# Positive-ion lipid species detected in the canine cancer cell line C2

C2 is a canine cancer cell line drawn from an established veterinary tumour cell line panel. Cells grown in RPMI 1640 with 10% fetal bovine serum were washed, aliquoted at one million cells, extracted with methyl-tert-butyl ether and measured by reversed-phase LC-MS in positive ion mode. The profiling supports a search for lipid features that predict sensitivity to ferroptosis.

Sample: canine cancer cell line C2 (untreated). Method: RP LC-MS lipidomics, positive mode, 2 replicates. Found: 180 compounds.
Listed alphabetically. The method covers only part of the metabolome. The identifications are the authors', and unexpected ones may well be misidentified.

| molecule | detected in |
| --- | --- |
| CE 16:0 | 2/2 |
| CE 16:1 | 2/2 |
| CE 17:1 | 2/2 |
| CE 18:1 | 2/2 |
| CE 18:2 | 2/2 |
| CE 18:3 | 2/2 |
| CE 20:1 | 2/2 |
| CE 20:2 | 2/2 |
| CE 20:3 | 2/2 |
| CE 20:4 | 2/2 |
| CE 20:5 | 2/2 |
| CE 22:2 | 2/2 |
| CE 22:3 | 2/2 |
| CE 22:4 | 2/2 |
| CE 22:5 | 2/2 |
| CE 22:6 | 2/2 |
| CE 24:4 | 2/2 |
| Cer 18:0;O/24:0 | 2/2 |
| Cer 18:0;O2/24:1 | 2/2 |
| Cer 18:1;O/24:0 | 2/2 |
| Cer 18:1;O/24:1 | 2/2 |
| Cer 18:1;O2/14:0 | 1/2 |
| Cer 18:1;O2/15:0 | 2/2 |
| Cer 18:1;O2/16:0 | 2/2 |
| Cer 18:1;O2/18:0 | 2/2 |
| Cer 18:1;O2/20:0 | 1/2 |
| Cer 18:1;O2/22:0 | 2/2 |
| Cer 18:1;O2/22:1 | 2/2 |
| Cer 18:1;O2/23:0 | 2/2 |
| Cer 18:1;O2/24:0 | 2/2 |
| Cer 18:1;O2/24:1 | 2/2 |
| Cer 18:1;O2/26:0 | 2/2 |
| Cer 18:1;O2/26:1 | 2/2 |
| Cer 18:2;O2/16:0 | 2/2 |
| Cer 18:2;O2/22:0 | 2/2 |
| Cer 18:2;O2/23:0 | 2/2 |
| Cer 18:2;O2/24:0 | 2/2 |
| Cer 19:1;O2/24:0 | 2/2 |
| Coenzyme Q10 | 2/2 |
| DG 14:0_16:0 | 2/2 |
| DG 14:0_16:1 | 2/2 |
| DG 15:0_15:0 | 1/2 |
| DG 16:0_16:0 | 2/2 |
| DG 16:0_16:1 | 2/2 |
| DG 16:0_17:1 | 2/2 |
| DG 16:0_18:0 | 2/2 |
| DG 16:0_18:1 | 2/2 |
| DG 16:0_24:0 | 2/2 |
| DG 16:0_24:1 | 2/2 |
| DG 16:1_21:0 | 1/2 |
| DG 16:1_24:0 | 2/2 |
| DG 17:2_18:0 | 2/2 |
| DG 18:0_18:0 | 2/2 |
| DG 18:0_18:1 | 2/2 |
| DG 18:0_20:2 | 2/2 |
| DG 18:1_18:1 | 2/2 |
| DG 18:1_18:2 | 2/2 |
| DG 18:1_19:1 | 2/2 |
| DG 18:1_20:2 | 2/2 |
| DG 18:1_22:1 | 2/2 |
| DG 18:1_24:0 | 2/2 |
| DG 18:1_24:1 | 2/2 |
| Hex2Cer 18:1;O2/16:0 | 2/2 |
| Hex2Cer 18:1;O2/24:0 | 2/2 |
| Hex2Cer 18:1;O2/24:1 | 2/2 |
| HexCer 18:1;O2/16:0 | 2/2 |
| HexCer 18:1;O2/22:0 | 2/2 |
| HexCer 18:1;O2/23:0 | 2/2 |
| HexCer 18:1;O2/24:0 | 2/2 |
| HexCer 18:1;O2/26:0 | 1/2 |
| HexCer 18:1;O2/26:1 | 2/2 |
| SM 32:1;O2 | 2/2 |
| SM 33:1;O2 | 2/2 |
| SM 34:0;O2 | 2/2 |
| SM 34:1;O2 | 2/2 |
| SM 34:2;O2 | 2/2 |
| SM 35:1;O2 | 2/2 |
| SM 36:1;O2 | 2/2 |
| SM 36:2;O2 | 2/2 |
| SM 38:1;O2 | 2/2 |
| SM 40:1;O2 | 2/2 |
| SM 41:1;O2 | 2/2 |
| SM 42:1;O2 | 2/2 |
| SM 42:2;O2 | 2/2 |
| SM 42:3;O2 | 2/2 |
| SM 44:2;O2 | 2/2 |
| ST 27:1;O | 2/2 |
| ST 27:2;O | 2/2 |
| TG 12:0_12:0_16:0 | 2/2 |
| TG 12:0_14:0_16:0 | 2/2 |
| TG 13:0_14:0_16:0 | 2/2 |
| TG 13:0_14:0_16:1 | 2/2 |
| TG 14:0_14:0_16:0 | 2/2 |
| TG 14:0_14:0_16:1 | 2/2 |
| TG 14:0_14:1_16:1 | 2/2 |
| TG 14:0_15:0_16:0 | 2/2 |
| TG 14:0_15:0_18:1 | 2/2 |
| TG 14:0_15:0_18:4 | 2/2 |
| TG 14:0_16:0_16:0 | 2/2 |
| TG 14:0_16:0_16:1 | 2/2 |
| TG 14:0_16:0_18:1 | 2/2 |
| TG 14:0_16:1_16:1 | 2/2 |
| TG 14:0_16:1_17:1 | 2/2 |
| TG 14:0_16:1_18:1 | 2/2 |
| TG 14:1_15:0_16:1 | 2/2 |
| TG 14:1_16:1_17:1 | 2/2 |
| TG 15:0_16:0_16:0 | 2/2 |
| TG 15:0_16:0_18:1 | 2/2 |
| TG 15:0_16:1_18:1 | 2/2 |
| TG 15:0_18:1_20:4 | 2/2 |
| TG 15:0_18:1_22:5 | 2/2 |
| TG 16:0_16:0_16:0 | 2/2 |
| TG 16:0_16:0_18:0 | 2/2 |
| TG 16:0_16:0_18:1 | 2/2 |
| TG 16:0_16:0_24:0 | 2/2 |
| TG 16:0_16:1_18:1 | 2/2 |
| TG 16:0_16:1_22:6 | 2/2 |
| TG 16:0_17:0_18:0 | 2/2 |
| TG 16:0_17:0_18:1 | 2/2 |
| TG 16:0_17:1_18:1 | 2/2 |
| TG 16:0_18:0_18:0 | 2/2 |
| TG 16:0_18:0_18:1 | 2/2 |
| TG 16:0_18:0_19:0 | 2/2 |
| TG 16:0_18:0_20:0 | 2/2 |
| TG 16:0_18:0_21:0 | 2/2 |
| TG 16:0_18:0_24:0 | 2/2 |
| TG 16:0_18:1_18:1 | 2/2 |
| TG 16:0_18:1_22:0 | 2/2 |
| TG 16:0_18:1_22:1 | 2/2 |
| TG 16:0_18:1_24:0 | 2/2 |
| TG 16:0_18:1_24:1 | 2/2 |
| TG 16:0_18:2_20:4 | 2/2 |
| TG 16:0_19:0_22:0 | 2/2 |
| TG 16:0_19:1_22:0 | 2/2 |
| TG 16:1_16:1_17:1 | 2/2 |
| TG 16:1_16:1_20:4 | 2/2 |
| TG 16:1_17:1_18:1 | 2/2 |
| TG 16:1_17:1_18:2 | 2/2 |
| TG 16:1_18:1_18:2 | 2/2 |
| TG 16:1_18:1_20:3 | 2/2 |
| TG 16:1_18:1_24:1 | 2/2 |
| TG 17:0_18:0_18:1 | 2/2 |
| TG 17:0_18:1_18:1 | 2/2 |
| TG 17:0_18:1_20:0 | 2/2 |
| TG 17:0_18:1_22:1 | 2/2 |
| TG 17:0_18:1_22:6 | 2/2 |
| TG 17:1_18:1_18:1 | 2/2 |
| TG 17:1_18:1_18:2 | 2/2 |
| TG 17:1_18:1_20:2 | 2/2 |
| TG 17:1_18:1_20:3 | 2/2 |
| TG 17:1_18:1_22:1 | 2/2 |
| TG 17:1_18:1_22:3 (tentative) | 2/2 |
| TG 18:0_18:0_18:1 | 2/2 |
| TG 18:0_18:1_18:1 | 2/2 |
| TG 18:0_18:1_19:1 | 2/2 |
| TG 18:0_18:1_20:3 | 2/2 |
| TG 18:0_18:1_24:0 | 2/2 |
| TG 18:1_18:1_18:2 | 2/2 |
| TG 18:1_18:1_19:1 | 2/2 |
| TG 18:1_18:1_20:1 | 2/2 |
| TG 18:1_18:1_22:2 | 2/2 |
| TG 18:1_18:1_24:0 | 2/2 |
| TG 18:1_18:1_24:1 | 2/2 |
| TG 18:1_18:2_24:1 | 2/2 |
| TG 18:1_19:0_22:0 | 2/2 |
| TG 18:1_19:0_22:1 | 2/2 |
| TG 18:1_19:1_20:2 | 2/2 |
| TG 18:1_19:1_22:1 (tentative) | 2/2 |
| TG 18:1_20:1_22:3 | 2/2 |
| TG 18:1_20:1_24:0 | 2/2 |
| TG 18:1_20:1_24:1 | 2/2 |
| TG 18:1_20:2_24:1 | 2/2 |
| TG 18:1_20:4_24:0 | 2/2 |
| TG 18:1_21:0_22:0 | 1/2 |
| TG 18:1_21:0_22:1 | 2/2 |
| TG 18:1_21:0_22:2 | 2/2 |
| TG 18:1_22:2_24:0 | 2/2 |
| TG 18:1_22:2_24:1 | 1/2 |
| TG 18:2_19:0_22:2 | 2/2 |
| TG 18:2_21:0_22:2 | 2/2 |

Triacylglycerols account for the largest group of species, many with odd-chain (15:0, 17:0, 17:1, 19:0, 21:0) acyl groups. Cholesteryl esters include a full polyunsaturated series from 18:2 to 22:6. Diacylglycerols here lean toward saturated and monounsaturated chains, with DG 18:1_18:2 among the few carrying a polyunsaturated acyl group.